Title: Gallus gallus PAT1 homolog 1, processing body mRNA decay factor (PATL1)

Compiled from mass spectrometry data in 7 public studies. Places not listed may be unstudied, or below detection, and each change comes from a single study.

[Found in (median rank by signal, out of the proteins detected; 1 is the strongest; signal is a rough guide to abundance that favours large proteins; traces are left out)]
midbrain [no. 2100 of 5800 (1 study)]
DT40 cells [no. 1900 of 4100 (1 study)]
bursa of Fabricius (Gallus gallus with Reticuloendotheliosis virus) [no. 2800 of 5600 (1 study)]
chondrogenic micromass culture [no. 3400 of 5900 (1 study)]
brain [no. 4300 of 6300 (1 study)]

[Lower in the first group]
day 15 vs day 1 of chondrogenic culture — chondrogenic micromass cultures from chicken embryonic limb bud chondroprogenitor cells — 3.8-fold (n=3)
day 6 vs day 1 of chondrogenic culture — chondrogenic micromass cultures from chicken embryonic limb bud chondroprogenitor cells — 1.7-fold (n=3)

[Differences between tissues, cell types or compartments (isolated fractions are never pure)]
migrasomes (collagen) vs cell body — Gallus gallus embryo cells — 1.8-fold higher (n=3)

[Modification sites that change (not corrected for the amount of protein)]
S175+S176 phosphorylation (A0A1D5PJZ8): 4 h incubation at 37.8 °C vs diapause — chicken embryos (blastoderm) — 1.4-fold lower (n=3)
S273 phosphorylation (A0A1D5PJZ8): cold storage at 16 °C for 1 day vs fresh — chicken embryos (blastoderm) — 1.5-fold lower (n=3)
S273 phosphorylation (A0A1D5PJZ8): diapause (cold storage at 16 °C for about a week) vs fresh — chicken embryos (blastoderm) — 1.7-fold lower (n=3)
S273 phosphorylation (A0A1D5PJZ8): 4 h incubation at 37.8 °C vs diapause — chicken embryos (blastoderm) — 1.7-fold higher (n=3)
T191 phosphorylation (A0A1D5PJZ8): cold storage at 16 °C for 1 day vs fresh — chicken embryos (blastoderm) — 1.5-fold lower (n=3)
T191 phosphorylation (A0A1D5PJZ8): diapause (cold storage at 16 °C for about a week) vs fresh — chicken embryos (blastoderm) — 1.7-fold lower (n=3)
T191 phosphorylation (A0A1D5PJZ8): 4 h incubation at 37.8 °C vs diapause — chicken embryos (blastoderm) — 2.6-fold higher (n=3)